**Proteome of laser-microdissected human substantia nigra tissue surrounding neuromelanin granules [1-401 of 1605]**

The substantia nigra pars compacta holds dopaminergic neurons whose cell bodies contain neuromelanin granules. These neurons are lost in Parkinson's disease. Tissue next to the pigmented granules was cut out of post-mortem midbrain sections from control donors by laser microdissection, to serve as a reference for the granule proteome.

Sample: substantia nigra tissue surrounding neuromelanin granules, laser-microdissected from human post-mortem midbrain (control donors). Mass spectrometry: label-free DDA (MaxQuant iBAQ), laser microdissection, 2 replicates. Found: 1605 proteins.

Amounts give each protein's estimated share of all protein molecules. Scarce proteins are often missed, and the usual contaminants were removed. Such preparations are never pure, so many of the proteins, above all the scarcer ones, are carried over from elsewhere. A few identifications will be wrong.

rank	symbol	accession	amount (%)	known_location
1	PLP1	P60201	21	cell membrane and myelin membrane
2	MBP	P02686	6.6	myelin membrane and nucleus
3	TUBA1A/TUBA3D/TUBA3C/…	Q71U36	3.2	cytoplasm and cytoskeleton
4	GFAP	P14136	2.5	cytoplasm
5	HBA1	P69905	2.5	
6	HBB	P68871	2.2	
7	ACTB/ACTG1	P60709	1.8	cytoplasm and cytoskeleton
8	H2AC18/H2AC11/H2AC14/…	Q6FI13	1.4	nucleus and chromosome
9	TUBB4B	P68371	1.2	cytoplasm and cytoskeleton
10	CKB	P12277	1.1	cytoplasm and cytosol
11	UCHL1	P09936	1.1	cytoplasm and endoplasmic reticulum
12	CNP	P09543	1.1	membrane and melanosome
13	FTL	P02792	1	cytoplasmic vesicle and autophagosome
14	NEFL	P07196	1	cell projection and axon
15	ENO1	P06733	0.99	cytoplasm and cell membrane
16	PEBP1	P30086	0.83	cytoplasm
17	PMP2	P02689	0.82	cytoplasm
18	LDHB	P07195	0.78	cytoplasm and mitochondrion
19	PRDX1	Q06830	0.74	cytoplasm and melanosome
20	PPIA	P62937	0.7	cytoplasm and secreted
21	RPS27A/UBC/UBB	P62979	0.67	cytoplasm and nucleus
22	YWHAE	P62258	0.65	nucleus and cytoplasm
23	PKM	P14618	0.6	cytoplasm and nucleus
24	TUBB2B	Q9BVA1	0.54	cytoplasm and cytoskeleton
25	PRDX2	P32119	0.53	cytoplasm
26	H3-7	Q5TEC6	0.52	nucleus and chromosome
27	ATP5F1A	P25705	0.52	mitochondrion and cell membrane
28	PCP4	P48539	0.51	
29	CRYAB	P02511	0.47	cytoplasm and nucleus
30	GNB1	P62873	0.47	
31	H2BC3/H2BC21/H2BC17/…	P33778	0.45	nucleus and chromosome
32	MDH2	P40926	0.45	mitochondrion
33	ATP1B1	P05026	0.43	cell membrane and apical cell membrane
34	MOG	Q16653	0.43	cell membrane
35	ATP5F1B	P06576	0.42	mitochondrion
36	HSPE1	P61604	0.42	mitochondrion
37	FTH1	P02794	0.42	cytoplasm and lysosome
38	YWHAZ	P63104	0.41	cytoplasm and melanosome
39	ALDOA	P04075	0.4	cytoplasm and myofibril
40	ATP5F1D	P30049	0.39	mitochondrion
41	CFL1	P23528	0.38	nucleus and cytoplasm
42	NEFM	P07197	0.38	cytoplasm and cytoskeleton
43	DPYSL2	Q16555	0.37	cytoplasm and cytosol
44	SLC25A5	P05141	0.36	mitochondrion and membrane
45	PRDX6	P30041	0.36	cytoplasm and lysosome
46	ENO2	P09104	0.35	cytoplasm and cell membrane
47	MDH1	P40925	0.35	cytoplasm and cytosol
48	H4C1	P62805	0.35	nucleus and chromosome
49	INA	Q16352	0.35	
50	CD9	P21926	0.34	cell membrane and membrane
51	ALDOC	P09972	0.31	
52	COX5B	P10606	0.3	mitochondrion
53	HSP90AA1	P07900	0.29	nucleus and cytoplasm
54	LDHA	P00338	0.29	cytoplasm
55	VDAC1	P21796	0.27	mitochondrion and cell membrane
56	S100A1	P23297	0.26	cytoplasm and sarcoplasmic reticulum
57	EEF1A1/EEF1A1P5	P68104	0.26	cytoplasm and nucleus
58	TUBA1B	P68363	0.24	cytoplasm and cytoskeleton
59	GNG7	O60262	0.24	cell membrane
60	THY1	P04216	0.23	cell membrane
61	ATP1A3	P13637	0.22	cell membrane
62	GDI1	P31150	0.22	cytoplasm and Golgi
63	CYCS	P99999	0.22	mitochondrion
64	SNCA	P37840	0.22	cytoplasm and membrane
65	H1-4/H1-2/H1-3	P10412	0.22	nucleus and chromosome
66	ATP5ME	P56385	0.22	mitochondrion
67	HSPA8	P11142	0.22	cytoplasm and melanosome
68	TMSB4X	P62328	0.22	cytoplasm and cytoskeleton
69	HAPLN2	Q9GZV7	0.22	secreted and extracellular space
70	ALDH2	P05091	0.21	mitochondrion
71	TPI1	P60174	0.21	cytoplasm
72	TPPP	O94811	0.21	Golgi and cytoplasm
73	MAP1LC3B/MAP1LC3B2/MAP1LC3A	Q9GZQ8	0.21	cytoplasmic vesicle and autophagosome membrane
74	STXBP1	P61764	0.21	cytoplasm and cytosol
75	SOD1	P00441	0.21	cytoplasm and nucleus
76	GNAO1	P09471	0.2	cell membrane and membrane
77	ATP5MK	Q96IX5	0.2	mitochondrion
78	VDAC2	P45880	0.2	mitochondrion and membrane
79	GOT1	P17174	0.19	cytoplasm
80	TUBA4A	P68366	0.19	cytoplasm and cytoskeleton
81	COX6C	P09669	0.19	mitochondrion
82	PRDX5	P30044	0.19	mitochondrion and cytoplasm
83	GNAI2	P04899	0.18	cytoplasm and cytoskeleton
84	QDPR	P09417	0.18	
85	RAC1/RAC2	P63000	0.18	cell membrane and melanosome
86	NEFH	P12036	0.18	cytoplasm and cytoskeleton
87	ARF3/ARF1	P61204	0.18	Golgi and cytoplasm
88	COX7A2	P14406	0.17	mitochondrion
89	VAMP3	Q15836	0.17	early endosome membrane and recycling endosome membrane
90	BASP1	P80723	0.17	cell membrane and cell projection
91	MARCKS	P29966	0.17	cell membrane and cytoplasm
92	MT-CO2	P00403	0.16	mitochondrion
93	ALB	P02768	0.16	secreted
94	GLUD1/GLUD2	P00367	0.16	mitochondrion and endoplasmic reticulum
95	STX1B	P61266	0.16	membrane and nucleus
96	LGALS1	P09382	0.16	secreted and extracellular space
97	PGAM1	P18669	0.16	
98	CRYM	Q14894	0.15	cytoplasm
99	PFN1	P07737	0.15	cytoplasm and cytoskeleton
100	COX5A	P20674	0.15	mitochondrion
101	ATP5F1E/ATP5F1EP2	P56381	0.15	mitochondrion
102	DYNLL2	Q96FJ2	0.15	cytoplasm and cytoskeleton
103	PARK7	Q99497	0.14	cell membrane and cytoplasm
104	GAPDH	P04406	0.14	cytoplasm and cytosol
105	CA2	P00918	0.14	cytoplasm and cell membrane
106	MIF	P14174	0.14	secreted and cytoplasm
107	GSTP1	P09211	0.14	cytoplasm and mitochondrion
108	PGK1	P00558	0.14	cytoplasm and cytosol
109	PFN2	C9J0J7	0.14	
110	PLLP	Q9Y342	0.14	cell membrane and myelin membrane
111	S100A13	Q99584	0.14	cytoplasm and secreted
112	HSPD1	P10809	0.14	mitochondrion
113	GOT2	P00505	0.14	mitochondrion and cell membrane
114	H2BC13/H2BC9/H2BC15/…	Q99880	0.14	nucleus and chromosome
115	FKBP1A	P62942	0.14	cytoplasm and cytosol
116	ATP5PO	P48047	0.14	mitochondrion
117	TUBB3	Q13509	0.13	cytoplasm and cytoskeleton
118	CBR1	P16152	0.13	cytoplasm
119	HK1	P19367	0.13	mitochondrion and cytoplasm
120	SVIP	Q8NHG7	0.13	membrane and smooth endoplasmic reticulum membrane
121	SKP1	P63208	0.13	
122	TUBB4A	P04350	0.13	cytoplasm and cytoskeleton
123	SNCB	Q16143	0.13	cytoplasm
124	NDUFA4	O00483	0.13	mitochondrion
125	GPI	P06744	0.12	cytoplasm and secreted
126	TXN	P10599	0.12	nucleus and cytoplasm
127	CALM3/CALM2/CALM1	P0DP25	0.12	cytoplasm and cytoskeleton
128	RIDA	P52758	0.12	cytoplasm and nucleus
129	PCSK1N	Q9UHG2	0.11	secreted and Golgi
130	SOD2	P04179	0.11	mitochondrion
131	PCMT1	P22061	0.11	cytoplasm and cytosol
132	PSAT1	Q9Y617	0.11	
133	ACO2	Q99798	0.11	mitochondrion
134	MAPRE3	Q9UPY8	0.11	cytoplasm and cytoskeleton
135	RAP1B/RAP1A/RAP1BL	P61224	0.11	cell membrane and cytoplasm
136	COX4I1	P13073	0.1	mitochondrion
137	NSF	P46459	0.1	cytoplasm
138	SIRT2	Q8IXJ6	0.1	nucleus and cytoplasm
139	ARHGDIA	P52565	0.1	cytoplasm
140	ATP5MG	O75964	0.1	mitochondrion
141	AKR1B1	P15121	0.1	cytoplasm
142	CD47	Q08722	0.099	cell membrane
143	ATP1A2	P50993	0.099	membrane and cell membrane
144	YWHAB	P31946	0.097	cytoplasm and melanosome
145	ACYP2	P14621	0.097	
146	PPP3CA	Q08209	0.096	cytoplasm and cell membrane
147	TKT	P29401	0.095	
148	AQP4	P55087	0.095	cell membrane and basolateral cell membrane
149	RAB3A	P20336	0.091	cytoplasm and cytosol
150	GSN	P06396	0.089	cytoplasm and cytoskeleton
151	CPLX2	Q6PUV4	0.089	cytoplasm and cytosol
152	MAG	P20916	0.088	cell membrane and membrane raft
153	ACOT13	Q9NPJ3	0.088	cytoplasm and cytosol
154	CS	O75390	0.088	mitochondrion
155	HBD	P02042	0.084	
156	RAB6A	P20340	0.084	Golgi and cytoplasmic vesicle
157	ATP5F1C	P36542	0.083	mitochondrion
158	VAT1L	Q9HCJ6	0.082	
159	RAB7A	P51149	0.081	cytoplasmic vesicle and phagosome membrane
160	SPTAN1	A0A0D9SF54	0.081	
161	SNCG	O76070	0.08	cytoplasm and perinuclear region
162	LANCL1	O43813	0.08	cytoplasm and cell membrane
163	HADHB	P55084	0.079	mitochondrion and endoplasmic reticulum
164	ATP5PD	O75947	0.079	mitochondrion
165	TUBB	P07437	0.079	cytoplasm and cytoskeleton
166	UQCRB	P14927	0.079	mitochondrion
167	ANXA5	P08758	0.078	
168	HSPA9	P38646	0.078	mitochondrion and nucleus
169	ALDH6A1	Q02252	0.078	mitochondrion
170	IGKC	P01834	0.077	secreted and cell membrane
171	HSPA12A	O43301	0.076	cytoplasm and nucleus
172	VDAC3	Q9Y277	0.073	mitochondrion and membrane
173	SEPTIN7	Q16181	0.073	cytoplasm and chromosome
174	YWHAG	P61981	0.073	cytoplasm and cytosol
175	UQCRFS1/UQCRFS1P1	P47985	0.073	mitochondrion
176	ATP5MF	P56134	0.073	mitochondrion
177	UBE2N/UBE2NL	P61088	0.071	nucleus and cytoplasm
178	YWHAH	Q04917	0.069	
179	MGST3	O14880	0.069	mitochondrion
180	ANXA6	P08133	0.069	cytoplasm and melanosome
181	SNAP25	P60880	0.069	cytoplasm and perinuclear region
182	SEPTIN2	Q15019	0.068	cytoplasm and cytoskeleton
183	CNDP2	Q96KP4	0.066	cytoplasm
184	SPTBN1	Q01082	0.066	cytoplasm and cytoskeleton
185	PHGDH	O43175	0.066	
186	ALDH9A1	P49189	0.066	cytoplasm and cytosol
187	CTSD	P07339	0.066	lysosome and melanosome
188	CAMK2A	Q9UQM7	0.066	synapse and postsynaptic density
189	CDC42	P60953	0.066	cell membrane and cytoplasm
190	PRDX3	P30048	0.065	mitochondrion and cytoplasm
191	SLC25A4	P12235	0.065	mitochondrion and membrane
192	MAP1B	P46821	0.064	cytoplasm and cytoskeleton
193	AK1	P00568	0.064	cytoplasm
194	UQCRC1	P31930	0.063	mitochondrion
195	GPM6A	P51674	0.063	cell membrane and cell projection
196	FBXO2	Q9UK22	0.062	cytoplasm and microsome membrane
197	SH3BGRL	O75368	0.061	cytoplasm and cytosol
198	SLC1A3	P43003	0.061	cell membrane
199	ATP1A1	P05023	0.06	cell membrane and basolateral cell membrane
200	HSP90AB1/HSP90AB3P	P08238	0.06	cytoplasm and melanosome
201	UQCRC2	P22695	0.06	mitochondrion
202	FABP3	P05413	0.059	cytoplasm
203	MAOB	P27338	0.059	mitochondrion
204	GPM6B	Q13491	0.058	cell membrane
205	ACAT1	P24752	0.058	mitochondrion
206	PGRMC1	O00264	0.058	microsome membrane and smooth endoplasmic reticulum membrane
207	ST13/ST13P5/ST13P4	P50502	0.058	cytoplasm
208	FABP5	Q01469	0.057	cytoplasm and nucleus
209	GLUL	P15104	0.057	cytoplasm and cytosol
210	SLC25A11	Q02978	0.057	mitochondrion
211	CSTB	P04080	0.057	cytoplasm and nucleus
212	TPM3	A0A087WWU8	0.056	
213	RAN	P62826	0.056	nucleus and cytoplasm
214	ALDH1A1	P00352	0.055	cytoplasm and cytosol
215	IGHG1	P01857	0.055	secreted and cell membrane
216	DDAH1	O94760	0.055	
217	UQCRQ	O14949	0.055	mitochondrion
218	YWHAQ	P27348	0.055	cytoplasm
219	DNM1	Q05193	0.055	cell membrane and membrane
220	GLO1	Q04760	0.055	
221	SYT1	P21579	0.055	cytoplasmic vesicle and secretory vesicle membrane
222	RAB11B	Q15907	0.054	recycling endosome membrane and cytoplasmic vesicle
223	PHB2	Q99623	0.054	mitochondrion and cytoplasm
224	DBI	P07108	0.053	endoplasmic reticulum and Golgi
225	SLC25A6	P12236	0.053	mitochondrion and membrane
226	NME2	P22392	0.053	cytoplasm and cell projection
227	TUFM	P49411	0.052	mitochondrion
228	HPCA	P84074	0.052	cytoplasm and cytosol
229	DPYSL3	Q14195	0.051	cytoplasm and cell projection
230	SCRN1	Q12765	0.051	cytoplasm
231	PEA15	Q15121	0.051	cytoplasm
232	ABAT	P80404	0.051	mitochondrion
233	HSPB1	P04792	0.05	cytoplasm and nucleus
234	NUTF2	P61970	0.05	cytoplasm and cytosol
235	CLTC	Q00610	0.05	cytoplasmic vesicle membrane and membrane
236	DNAJC5	Q9H3Z4	0.049	cytoplasm and cytosol
237	ATP6V1A	P38606	0.049	cytoplasm and cytosol
238	ADD1	P35611	0.049	cytoplasm and cytoskeleton
239	ATP6V1B2	P21281	0.048	apical cell membrane and melanosome
240	IGSF8	Q969P0	0.048	cell membrane
241	ATP5PF	P18859	0.047	mitochondrion
242	PHB1	P35232	0.047	mitochondrion and nucleus
243	GNG2	P59768	0.047	cell membrane
244	FHL1	Q13642	0.047	cytoplasm and nucleus
245	SLC25A3	Q00325	0.046	mitochondrion
246	HSPA5	P11021	0.046	endoplasmic reticulum and melanosome
247	PPP3R1	P63098	0.046	cytoplasm and cytosol
248	VSNL1	P62760	0.045	
249	APOD	P05090	0.045	secreted
250	CKMT1A	P12532	0.045	mitochondrion
251	RAB10	P61026	0.045	cytoplasmic vesicle membrane and Golgi
252	DSTN	P60981	0.045	
253	GDI2	P50395	0.044	cytoplasm and membrane
254	NCAM1	P13591	0.044	cell membrane and secreted
255	TALDO1	P37837	0.044	nucleus and cytoplasm
256	OLA1	Q9NTK5	0.044	cytoplasm and nucleus
257	CALB2	P22676	0.044	synapse and cell projection
258	RPS9	P46781	0.044	cytoplasm and nucleus
259	NDUFS5	O43920	0.044	mitochondrion
260	CUTA	O60888	0.043	
261	ATP6V1E1	P36543	0.043	apical cell membrane and cytoplasmic vesicle
262	S100B	P04271	0.043	cytoplasm and nucleus
263	PDYN	P01213	0.043	secreted
264	SYN1	P17600	0.043	synapse and Golgi
265	IDH2	P48735	0.043	mitochondrion
266	SLC6A11	P48066	0.042	cell membrane
267	SH3GL2	Q99962	0.042	cytoplasm and membrane
268	ACOT7	O00154	0.042	cytoplasm and cytosol
269	VIM	P08670	0.042	cytoplasm and cytoskeleton
270	SYNGR1	O43759	0.041	cytoplasmic vesicle and secretory vesicle
271	CAP1	Q01518	0.041	cell membrane
272	RAB5C	P51148	0.041	cell membrane and early endosome membrane
273	AP2B1	P63010	0.041	cell membrane and membrane
274	RAB2A	P61019	0.041	endoplasmic reticulum and melanosome
275	HADHA	P40939	0.041	mitochondrion
276	EEF1A2	Q05639	0.04	endoplasmic reticulum
277	SNAP91	O60641	0.04	cell membrane and membrane
278	ACTA1/ACTC1/ACTG2/…	P68133	0.04	cytoplasm and cytoskeleton
279	DCTN2	Q13561	0.04	cytoplasm and cytoskeleton
280	GSTM3	P21266	0.039	cytoplasm
281	DLST	P36957	0.038	mitochondrion and nucleus
282	GLIPR2	Q9H4G4	0.038	Golgi
283	VAT1	Q99536	0.038	cytoplasm and mitochondrion
284	RAB1B/RAB1C	Q9H0U4	0.038	cytoplasm and membrane
285	NPEPPS	P55786	0.038	cytoplasm and cytosol
286	EIF5A	P63241	0.038	cytoplasm and nucleus
287	ALDH4A1	P30038	0.038	mitochondrion
288	SFXN1	Q9H9B4	0.038	mitochondrion
289	COTL1	Q14019	0.038	cytoplasm and cytoskeleton
290	NDUFB10	O96000	0.038	mitochondrion
291	GABARAPL2	P60520	0.037	cytoplasmic vesicle and autophagosome
292	NDRG2	Q9UN36	0.037	cytoplasm and perinuclear region
293	GNB2	P62879	0.037	cytoplasm and perinuclear region
294	ALDH7A1	P49419	0.037	cytoplasm and cytosol
295	STMN1	P16949	0.037	cytoplasm and cytoskeleton
296	GDAP1	Q8TB36	0.037	mitochondrion and cytoplasm
297	SYP	P08247	0.037	cytoplasmic vesicle and secretory vesicle
298	PDIA3	P30101	0.037	endoplasmic reticulum and melanosome
299	SRI	P30626	0.037	cytoplasm and sarcoplasmic reticulum membrane
300	GATD3	P0DPI2	0.037	mitochondrion
301	IDH3A	P50213	0.037	mitochondrion
302	VCAN	P13611	0.037	secreted and extracellular space
303	ATP5PB	P24539	0.037	mitochondrion
304	PDHB	P11177	0.037	mitochondrion
305	EPB41L3	Q9Y2J2	0.037	cytoplasm and cytoskeleton
306	PACSIN1	Q9BY11	0.037	cytoplasm and cell projection
307	NFASC	A0A7P0Z4R6	0.036	
308	SUCLA2	Q9P2R7	0.036	mitochondrion
309	ACTR1A	P61163	0.036	cytoplasm and cytoskeleton
310	NCDN	Q9UBB6	0.036	cytoplasm and cytosol
311	SEPTIN5	Q99719	0.036	cytoplasm and cytoskeleton
312	CSRP1	P21291	0.036	nucleus
313	SCAMP5	Q8TAC9	0.036	cell membrane and Golgi
314	HSP90B1	P14625	0.036	endoplasmic reticulum and sarcoplasmic reticulum lumen
315	CANX	P27824	0.036	endoplasmic reticulum and mitochondrion
316	CLTA	P09496	0.035	cytoplasmic vesicle membrane and membrane
317	RHOB	P62745	0.035	late endosome membrane and cell membrane
318	NDUFV1	P49821	0.035	mitochondrion
319	ADIRF	Q15847	0.035	nucleus
320	HINT1	P49773	0.035	cytoplasm and nucleus
321	UBA1	P22314	0.034	cytoplasm and mitochondrion
322	NDUFS3	O75489	0.034	mitochondrion
323	PFKM	P08237	0.034	cytoplasm
324	LSAMP	Q13449	0.033	cell membrane
325	DYNLRB1/DYNLRB2	Q9NP97	0.033	cytoplasm and cytoskeleton
326	TBCA	O75347	0.033	cytoplasm and cytoskeleton
327	UBE2V2/UBE2V1	Q15819	0.033	
328	SCG2	P13521	0.032	secreted
329	MSN	P26038	0.032	cell membrane and cytoplasm
330	HMGB1	P09429	0.032	nucleus and chromosome
331	MAPK1	P28482	0.032	cytoplasm and cytoskeleton
332	CNTN1	Q12860	0.032	cell membrane
333	PADI2	Q9Y2J8	0.032	cytoplasm
334	OTUB1	Q96FW1	0.031	cytoplasm
335	CRMP1	Q14194	0.031	cytoplasm and cytoskeleton
336	GSTO1	P78417	0.031	cytoplasm and cytosol
337	PGD	P52209	0.031	cytoplasm
338	HSPA1A/HSPA1B	P0DMV8	0.031	cytoplasm and nucleus
339	CD81	P60033	0.031	cell membrane and basolateral cell membrane
340	TMT1A	Q9H8H3	0.03	lipid droplet and endoplasmic reticulum
341	TAGLN3	Q9UI15	0.03	
342	SLC32A1	Q9H598	0.03	cytoplasmic vesicle membrane and presynapse
343	OMG	P23515	0.03	cell membrane
344	RPS14	P62263	0.03	cytoplasm and nucleus
345	ELOB	Q15370	0.03	nucleus
346	ESD	P10768	0.029	cytoplasm and cytoplasmic vesicle
347	HRAS	P01112	0.029	cell membrane and Golgi
348	ALDH5A1	P51649	0.029	mitochondrion
349	CFL2	Q9Y281	0.029	nucleus and cytoplasm
350	RHOG	P84095	0.029	cell membrane
351	ASRGL1	Q7L266	0.029	cytoplasm
352	CAPZA1	P52907	0.029	cytoplasm and cytoskeleton
353	UBE2L3/UBE2L5	P68036	0.029	nucleus and cytoplasm
354	TNR	Q92752	0.029	secreted and extracellular space
355	RAP2C	Q9Y3L5	0.028	cytoplasm and recycling endosome membrane
356	DPYSL5	Q9BPU6	0.028	cytoplasm
357	HSPH1	Q92598	0.028	cytoplasm
358	MAPT	P10636	0.028	cytoplasm and cytosol
359	ENOPH1	Q9UHY7	0.028	cytoplasm and nucleus
360	HPRT1	P00492	0.028	cytoplasm
361	CCT6A	P40227	0.028	cytoplasm
362	CHCHD3	Q9NX63	0.028	mitochondrion and cytoplasm
363	SYN2	Q92777	0.028	synapse
364	H1-0	P07305	0.028	nucleus and chromosome
365	ATP6V0D1	P61421	0.028	membrane and lysosome
366	SYNGR3	O43761	0.027	cytoplasmic vesicle and secretory vesicle
367	TPM1	F5H7S3	0.027	
368	ARPC4	P59998	0.027	cytoplasm and cytoskeleton
369	HP/HPR	P00738	0.027	secreted
370	NDUFB1	O75438	0.027	mitochondrion
371	IGHA1	P01876	0.027	secreted and cell membrane
372	TPPP3	Q9BW30	0.027	cytoplasm and cytoskeleton
373	FSCN1	Q16658	0.027	cytoplasm and cytosol
374	PRXL2A	Q9BRX8	0.027	cytoplasm and secreted
375	SIRPA/SIRPB1	P78324	0.027	membrane
376	NDUFB4	O95168	0.027	mitochondrion
377	PYGB	P11216	0.027	
378	MAP2K1	Q02750	0.027	cytoplasm and cytoskeleton
379	CCT8	P50990	0.027	cytoplasm and cytoskeleton
380	RTN1	Q16799	0.026	endoplasmic reticulum and Golgi
381	APOE	P02649	0.026	secreted and extracellular space
382	MTPN	P58546	0.026	cytoplasm and nucleus
383	SEPTIN8	Q92599	0.025	cytoplasm and cytoskeleton
384	DLD	P09622	0.025	mitochondrion and nucleus
385	RTN4	Q9NQC3	0.025	endoplasmic reticulum and cell membrane
386	SEPTIN3	Q9UH03	0.025	cytoplasm and cytoskeleton
387	BCAS1	O75363	0.025	cytoplasm
388	NDUFA6	P56556	0.025	mitochondrion
389	COX6B1	P14854	0.025	mitochondrion
390	NAPB	Q9H115	0.024	membrane
391	SEPTIN11	Q9NVA2	0.024	cytoplasm and cytoskeleton
392	CNRIP1	Q96F85	0.024	
393	EEF1G	P26641	0.024	
394	AQP1	P29972	0.024	cell membrane
395	PTGDS	P41222	0.024	rough endoplasmic reticulum and nucleus
396	GNAQ	P50148	0.024	cell membrane and Golgi
397	ETFB	P38117	0.024	mitochondrion
398	CLTB	P09497	0.024	cytoplasmic vesicle membrane and membrane
399	PSAP	P07602	0.023	lysosome and secreted
400	DPP6	P42658	0.023	cell membrane
401	RUFY3	Q7L099	0.023	cytoplasm and endomembrane system

Myelin proteins (PLP1, MBP, CNP, PMP2) and the astrocyte marker GFAP rank high, showing that white-matter and glial elements make up much of the surrounding tissue. Neurofilaments, UCHL1 and gamma-enolase reflect neurons. Both haemoglobin chains rank highly because the tissue contains blood.